## Transmembrane 9 superfamily member (TM9SF3) in Bos taurus [E1BMF1]

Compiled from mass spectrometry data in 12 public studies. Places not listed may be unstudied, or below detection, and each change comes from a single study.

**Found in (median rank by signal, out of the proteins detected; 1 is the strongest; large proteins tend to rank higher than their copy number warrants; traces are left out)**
• cumulus cells; #480 of 2100 (1 study)
• blastocyst; #890 of 2300 (1 study)
• granulosa cells; #1300 of 4100 (1 study)
• anterior pituitary; #1300 of 3800 (1 study)
• peripheral blood lymphocytes; #910 of 1900 (1 study)
• rumen epithelium; #1500 of 3000 (1 study)
• embryo; #1200 of 1700 (1 study)
• testis; #2000 of 4400 (1 study)
• myoblasts; #2100 of 4800 (1 study)
• arcuate nucleus; #2100 of 4300 (1 study)
• kidney; #2700 of 5200 (1 study)

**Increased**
• pregnancy month >7 vs month 1-2, in corpus luteum of German Fleckvieh dairy cows: 1.5-fold (n=8)